# Enhancer of mRNA-decapping protein 4 (EDC4), Bos taurus

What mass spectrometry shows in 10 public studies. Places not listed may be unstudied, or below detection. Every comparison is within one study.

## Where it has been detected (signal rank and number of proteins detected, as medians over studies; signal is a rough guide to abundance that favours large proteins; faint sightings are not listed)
• MDBK cells	rank 840 of 3100 (1 study)
• MDBK cells (Bos taurus with Caprine alphaherpesvirus 1)	rank 940 of 3100 (1 study)
• granulosa cells	rank 1100 of 4100 (1 study)
• 8-12 cell embryo	rank 750 of 1600 (1 study)
• blastocyst	rank 850 of 2000 (1 study)
• 4-6 cell embryo	rank 780 of 1600 (1 study)
• testis	rank 1500 of 4400 (1 study)
• arcuate nucleus	rank 1500 of 4300 (1 study)
• anterior pituitary	rank 1500 of 3800 (1 study)
• embryo	rank 1200 of 1700 (1 study)
• myoblasts	rank 2300 of 4800 (1 study)
• kidney	rank 3500 of 5200 (1 study)

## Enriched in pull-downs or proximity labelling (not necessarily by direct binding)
• anti-alpha4s pull-down vs OX8 control antibody pull-down [immunoprecipitates from bovine testis]: 7.1x (n=4)